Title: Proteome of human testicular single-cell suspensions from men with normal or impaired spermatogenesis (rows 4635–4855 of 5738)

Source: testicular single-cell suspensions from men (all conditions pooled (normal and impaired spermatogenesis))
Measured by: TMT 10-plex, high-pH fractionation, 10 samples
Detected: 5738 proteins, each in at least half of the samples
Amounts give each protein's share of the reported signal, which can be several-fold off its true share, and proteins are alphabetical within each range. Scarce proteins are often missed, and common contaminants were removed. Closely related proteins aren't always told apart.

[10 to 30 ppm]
Gene name	Name
AAGAB	Alpha- and gamma-adaptin-binding protein p34
ABCB1	ATP-dependent translocase ABCB1
ACTL8	Actin-like protein 8
ACTR10	Actin-related protein 10
AGTRAP	Type-1 angiotensin II receptor-associated protein
AK6	Adenylate kinase isoenzyme 6
AMN1	Protein AMN1 homolog
ANKRD26	Ankyrin repeat domain-containing protein 26
ANKRD45	Ankyrin repeat domain-containing protein 45
APOL2	Apolipoprotein L2
AR	Androgen receptor
ARID3B	AT-rich interactive domain-containing protein 3B
ARRB1	Beta-arrestin-1
ASPA	Aspartoacylase
AVL9	Late secretory pathway protein AVL9 homolog
BBX	HMG box transcription factor BBX
BCKDK	Branched-chain alpha-ketoacid dehydrogenase kinase
BGN	Biglycan
BOLA2	BolA-like protein 2
BRPF1	Peregrin
C1orf198	Uncharacterized protein C1orf198
CADM1	Cell adhesion molecule 1
CASKIN2/LSM7	Caskin-2
CCDC158	Coiled-coil domain-containing protein 158
CCNB1IP1	E3 ubiquitin-protein ligase CCNB1IP1
CEP78	Centrosomal protein of 78 kDa
CHLSN	Protein cholesin
CIBAR1	CBY1-interacting BAR domain-containing protein 1
COL5A2	Collagen alpha-2(V) chain
COQ3	Ubiquinone biosynthesis O-methyltransferase, mitochondrial
CT47B1	Cancer/testis antigen family 47 member B1
CTSH	Pro-cathepsin H
DAZ3/DAZ2/DAZ4/…	Deleted in azoospermia protein 3
DCAF15	DDB1- and CUL4-associated factor 15
DDI2	Protein DDI1 homolog 2
DDX59	Probable ATP-dependent RNA helicase DDX59
DEPDC5	GATOR1 complex protein DEPDC5
DERA	Deoxyribose-phosphate aldolase
DGUOK	Deoxyguanosine kinase, mitochondrial
DNAH1	Dynein axonemal heavy chain 1
DOCK9	Dedicator of cytokinesis protein 9
DPY19L3	Protein C-mannosyl-transferase DPY19L3
DUS2	tRNA-dihydrouridine(20) synthase [NAD(P)+]-like
EBF1/EBF2/EBF3	Transcription factor COE1
EED	Polycomb protein EED
ELAC2	Zinc phosphodiesterase ELAC protein 2
EPPK1	Epiplakin
EPS8	Epidermal growth factor receptor kinase substrate 8
EQTN	Equatorin
ERGIC2	Endoplasmic reticulum-Golgi intermediate compartment protein 2
EXOSC2	Exosome complex component RRP4
FAHD1	Oxaloacetate tautomerase FAHD1, mitochondrial
FAM170A	Protein FAM170A
FAM174A	Membrane protein FAM174A
FAM50A	Protein FAM50A
FARS2	Phenylalanine--tRNA ligase, mitochondrial
FEZ2	Fasciculation and elongation protein zeta-2
FOXK1	Forkhead box protein K1
FOXO6/FOXO1/FOXO3/…	Forkhead box protein O6
FPGT	Fucose-1-phosphate guanylyltransferase
FUT11	GDP-fucose protein O-fucosyltransferase 4
GALE	UDP-glucose 4-epimerase
GDA	Guanine deaminase
GDAP2	Ganglioside-induced differentiation-associated protein 2
GMEB1	Glucocorticoid modulatory element-binding protein 1
GNAI3	Guanine nucleotide-binding protein G(i) subunit alpha-3
GNE	Bifunctional UDP-N-acetylglucosamine 2-epimerase/N-acetylmannosamine kinase
GOLT1B	Vesicle transport protein GOT1B
GRAMD1C	Protein Aster-C
GRWD1	Glutamate-rich WD repeat-containing protein 1
GSTCD	Glutathione S-transferase C-terminal domain-containing protein
HAAO	3-hydroxyanthranilate 3,4-dioxygenase
HAUS4	HAUS augmin-like complex subunit 4
HCLS1	Hematopoietic lineage cell-specific protein
HELZ	Probable helicase with zinc finger domain
HGH1	Protein HGH1 homolog
HIRIP3	HIRA-interacting protein 3
HORMAD1	HORMA domain-containing protein 1
HSPBAP1	HSPB1-associated protein 1
IGBP1C	Immunoglobulin-binding protein 1 family member C
IGFBP7	Insulin-like growth factor-binding protein 7
IGLL5	Immunoglobulin lambda-like polypeptide 5
INTS11	Integrator complex subunit 11
IQCG	Dynein regulatory complex protein 9
IQUB	IQ motif and ubiquitin-like domain-containing protein
ISOC2	Isochorismatase domain-containing protein 2
ITSN2	Intersectin-2
JMY	Junction-mediating and -regulatory protein
KIF1B	Kinesin-like protein KIF1B
LIG4	DNA ligase 4
LLGL1	Lethal(2) giant larvae protein homolog 1
LRRC14	Leucine-rich repeat-containing protein 14
LSP1	Lymphocyte-specific protein 1
MAGEB3/MAGEB16/MAGEB18	Melanoma-associated antigen B3
MAGI1	Membrane-associated guanylate kinase, WW and PDZ domain-containing protein 1
MAN1A2	Mannosyl-oligosaccharide 1,2-alpha-mannosidase IB
MAN2A1	Alpha-mannosidase 2
MAP3K5	Mitogen-activated protein kinase kinase kinase 5
MCAT	Malonyl-CoA-acyl carrier protein transacylase, mitochondrial
MGARP	Protein MGARP
MINK1	Misshapen-like kinase 1
MKLN1	Muskelin
MMTAG2	Multiple myeloma tumor-associated protein 2
MORF4L2	Mortality factor 4-like protein 2
MPV17	Mitochondrial inner membrane protein Mpv17
MPZL1	Myelin protein zero-like protein 1
MRPL24	Large ribosomal subunit protein uL24m
MRPL30	Large ribosomal subunit protein uL30m
MRPS23	Small ribosomal subunit protein mS23
MTMR14	Phosphatidylinositol-3,5-bisphosphate 3-phosphatase MTMR14
MTNAP1	Mitochondrial nucleoid-associated protein 1
MZT2A/MZT2B	Mitotic-spindle organizing protein 2A
NADSYN1	Glutamine-dependent NAD(+) synthetase
NCEH1	Neutral cholesterol ester hydrolase 1
NDUFA11	NADH dehydrogenase [ubiquinone] 1 alpha subcomplex subunit 11
NDUFA5	NADH dehydrogenase [ubiquinone] 1 alpha subcomplex subunit 5
NDUFB4	NADH dehydrogenase [ubiquinone] 1 beta subcomplex subunit 4
NDUFB7	NADH dehydrogenase [ubiquinone] 1 beta subcomplex subunit 7
NFAT5	Nuclear factor of activated T-cells 5
NFATC2IP	NFATC2-interacting protein
NME3	Nucleoside diphosphate kinase 3
NME5	Nucleoside diphosphate kinase homolog 5
NOB1	RNA-binding protein NOB1
NOL6	Nucleolar protein 6
NOSTRIN	Nostrin
NOTCH2	Neurogenic locus notch homolog protein 2
NRIP2	Nuclear receptor-interacting protein 2
NSMCE2	E3 SUMO-protein ligase NSE2
NUBP1	Cytosolic Fe-S cluster assembly factor NUBP1
NUDT2	Bis(5'-nucleosyl)-tetraphosphatase [asymmetrical]
NXT2	NTF2-related export protein 2
OCIAD2	OCIA domain-containing protein 2
OGDHL	2-oxoglutarate dehydrogenase-like, mitochondrial
OTUD6B	Deubiquitinase OTUD6B
OXSM	3-oxoacyl-[acyl-carrier-protein] synthase, mitochondrial
PCF11	Pre-mRNA cleavage complex 2 protein Pcf11
PDGFRB	Platelet-derived growth factor receptor beta
PDZD8	PDZ domain-containing protein 8
PEG10	Retrotransposon-derived protein PEG10
PHC3	Polyhomeotic-like protein 3
PHF6	PHD finger protein 6
PIPSL	Putative PIP5K1A and PSMD4-like protein
PMS2	Mismatch repair endonuclease PMS2
PNKD	Probable thioesterase PNKD
POLR1D	DNA-directed RNA polymerases I and III subunit RPAC2
POLR3A	DNA-directed RNA polymerase III subunit RPC1
PPP1CC	Serine/threonine-protein phosphatase PP1-gamma catalytic subunit
PPP2R5A	Serine/threonine-protein phosphatase 2A 56 kDa regulatory subunit alpha isoform
PRKAB1	5'-AMP-activated protein kinase subunit beta-1
PRND	Prion-like protein doppel
PRSS50	Probable threonine protease PRSS50
PTRH2	Peptidyl-tRNA hydrolase 2, mitochondrial
RAB3IP	Rab-3A-interacting protein
RALB	Ras-related protein Ral-B
RASSF2	Ras association domain-containing protein 2
RBM15B	Putative RNA-binding protein 15B
RBMS1/RBMS2/RBMS3	RNA-binding motif, single-stranded-interacting protein 1
RECQL5	ATP-dependent DNA helicase Q5
REPS2	RalBP1-associated Eps domain-containing protein 2
RFX1	MHC class II regulatory factor RFX1
RNF40	E3 ubiquitin-protein ligase BRE1B
RPL10L	Ribosomal protein uL16-like
RPS4X	Small ribosomal subunit protein eS4, X isoform
RXRA/RXRG/RXRB	Retinoic acid receptor RXR-alpha
SAXO4	Stabilizer of axonemal microtubules 4
SESN1	Sestrin-1
SIRT2	NAD-dependent protein deacetylase sirtuin-2
SLC25A40	Mitochondrial glutathione transporter SLC25A40
SLC25A46	Mitochondrial outer membrane protein SLC25A46
SLC35B3	Adenosine 3'-phospho 5'-phosphosulfate transporter 2
SLC37A4	Glucose-6-phosphate exchanger SLC37A4
SNUPN	Snurportin-1
SNX17	Sorting nexin-17
SORL1	Sortilin-related receptor
SPANXN3/SPANXN2	Sperm protein associated with the nucleus on the X chromosome N3
SRCAP	Helicase SRCAP
STAG1	Cohesin subunit SA-1
STAU2	Double-stranded RNA-binding protein Staufen homolog 2
STS	Steryl-sulfatase
STUB1	E3 ubiquitin-protein ligase CHIP
STX2	Syntaxin-2
SURF1	Surfeit locus protein 1
SYNJ2BP	Synaptojanin-2-binding protein
TAMM41	Phosphatidate cytidylyltransferase, mitochondrial
TBC1D8B	TBC1 domain family member 8B
TCF20	Transcription factor 20
TDP2	Tyrosyl-DNA phosphodiesterase 2
TDRD3	Tudor domain-containing protein 3
TERF2	Telomeric repeat-binding factor 2
TEX12	Testis-expressed protein 12
THOC6	THO complex subunit 6
THY1	Thy-1 membrane glycoprotein
TIMM10	Mitochondrial import inner membrane translocase subunit Tim10
TMEM11	Transmembrane protein 11, mitochondrial
TMEM168	Transmembrane protein 168
TMEM41A	Transmembrane protein 41A
TMOD2	Tropomodulin-2
TPST1	Protein-tyrosine sulfotransferase 1
TRIM47	E3 ubiquitin-protein ligase TRIM47
TRIO	Triple functional domain protein
TRMT1	tRNA (guanine(26)-N(2))-dimethyltransferase
TSPO	Translocator protein
TSPYL6	Testis-specific Y-encoded-like protein 6
TSSC4	U5 small nuclear ribonucleoprotein TSSC4
TULP2	Tubby-related protein 2
TVP23B/TVP23C	Golgi apparatus membrane protein TVP23 homolog B
TXN2	Thioredoxin, mitochondrial
UBE2R2	Ubiquitin-conjugating enzyme E2 R2
UBL7	Ubiquitin-like protein 7
UBR3	E3 ubiquitin-protein ligase UBR3
UNC119	Protein unc-119 homolog A
URB2	Unhealthy ribosome biogenesis protein 2 homolog
USP1	Ubiquitin carboxyl-terminal hydrolase 1
USP3	Ubiquitin carboxyl-terminal hydrolase 3
VPS41	Vacuolar protein sorting-associated protein 41 homolog
WDFY1	WD repeat and FYVE domain-containing protein 1
WDR45B	WD repeat domain phosphoinositide-interacting protein 3
WDR53	WD repeat-containing protein 53
WDTC1	WD and tetratricopeptide repeats protein 1
ZNRD2	Protein ZNRD2
ZZEF1	Zinc finger ZZ-type and EF-hand domain-containing protein 1